## At3g26085 (CAAX amino terminal protease family protein) in Arabidopsis thaliana

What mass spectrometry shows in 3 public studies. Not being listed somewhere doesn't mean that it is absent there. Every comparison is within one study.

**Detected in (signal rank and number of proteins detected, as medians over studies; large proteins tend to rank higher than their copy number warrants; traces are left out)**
whole plant [no. 5000 of 10000 (1 study)]

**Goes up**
72 h white light vs 0 h (etiolated), in whole seedlings of Arabidopsis thaliana Col-0 grown 3 days in the dark: 4.8-fold (n=3)
96 h white light vs 0 h (etiolated), in whole seedlings of Arabidopsis thaliana Col-0 grown 3 days in the dark: 4.8-fold (n=3)

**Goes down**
ciaf1-1 mutant vs wild type Col-0, in leaves of mature rosette of Arabidopsis thaliana: 1.3-fold (n=2)